Nucleoside diphosphate kinase B (NME2) in Bos taurus

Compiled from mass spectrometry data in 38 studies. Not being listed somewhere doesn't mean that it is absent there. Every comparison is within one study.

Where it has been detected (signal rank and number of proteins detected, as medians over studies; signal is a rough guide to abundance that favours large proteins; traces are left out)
soft palate epithelial cells (Bos taurus with Foot-and-mouth disease virus) [no. 76 of 2400 (1 study)]
granulosa cells [no. 100 of 4100 (1 study)]
MDBK cells [no. 90 of 3100 (1 study)]
MDBK cells (Bos taurus with Caprine alphaherpesvirus 1) [no. 100 of 3100 (1 study)]
cumulus cells [no. 99 of 2100 (1 study)]
myoblasts [no. 160 of 4800 (1 study)]
testis [no. 250 of 4400 (1 study)]
anterior pituitary [no. 240 of 3800 (1 study)]
oocytes [no. 120 of 700 (2 studies, 110 to 120)]
submandibular gland [no. 290 of 3100 (1 study)]
embryo [no. 220 of 1700 (1 study)]
milk somatic cells [no. 240 of 1500 (1 study)]
liver [no. 200 of 720 (1 study)]
vitreous humor [no. 260 of 1200 (1 study)]
8-12 cell embryo [no. 330 of 1600 (1 study)]
kidney [no. 610 of 5200 (1 study)]
4-6 cell embryo [no. 360 of 1600 (1 study)]
blood serum [no. 180 of 400 (1 study)]
blastocyst [no. 440 of 2200 (2 studies, 140 to 730)]
endometrial epithelial cells [no. 390 of 1700 (1 study)]
cerebral cortex [no. 330 of 1200 (1 study)]
rumen wall [no. 240 of 560 (1 study)]
longissimus thoracis muscle [no. 270 of 600 (1 study)]
corpus luteum [no. 480 of 1700 (1 study)]
milk [no. 250 of 400 (1 study)]
rumen epithelium [no. 860 of 3000 (1 study)]
cottage cheese (microbial community with Bos taurus) [no. 460 of 700 (1 study)]
peripheral blood lymphocytes [no. 790 of 1900 (1 study)]
arcuate nucleus [no. 1200 of 4300 (1 study)]
sperm [no. 1000 of 1700 (3 studies, 850 to 1600)]

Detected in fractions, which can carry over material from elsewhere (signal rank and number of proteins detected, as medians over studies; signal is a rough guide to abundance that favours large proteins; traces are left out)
milk, extracellular vesicles [no. 100 of 490 (1 study)]
bone, guanidine HCl extract [no. 110 of 620 (1 study)]
BL20 cells, extracellular vesicles (Bos taurus with Theileria annulata) [no. 130 of 810 (1 study)]
heart, mitochondria [no. 310 of 3500 (1 study)]
uterine fluid, extracellular vesicles [no. 350 of 2100 (1 study)]
oviduct, decellularized extracellular matrix [no. 420 of 2500 (1 study)]
endometrium, decellularized extracellular matrix [no. 430 of 1900 (1 study)]
ovarian medulla, decellularized extracellular matrix [no. 490 of 2200 (1 study)]
ovarian cortex, decellularized extracellular matrix [no. 480 of 1900 (1 study)]
seminal plasma, extracellular vesicles [no. 470 of 1800 (1 study)]

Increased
conventional differentiation medium vs undifferentiated myoblasts in myoblast medium — primary bovine myoblast lines derived from skeletal muscle and expanded in culture — 1.5× (n=2)

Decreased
mechanical injury vs uninjured — culture medium of knee articular cartilage explants from 1-2-week-old calves — 1.9× (n=3)
heat inactivation after EV depletion vs no heat inactivation — small extracellular vesicles isolated by ultracentrifugation from foetal bovine serum — 2.1× (n=3)
heat inactivation after EV depletion vs heat inactivation before EV depletion — small extracellular vesicles isolated by ultracentrifugation from foetal bovine serum — 1.9× (n=3)

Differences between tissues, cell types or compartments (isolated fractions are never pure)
outer cortex region 2 vs inner cortex — insoluble fraction of lens cortex fiber cells from bovine lenses — 2.4× lower (n=4)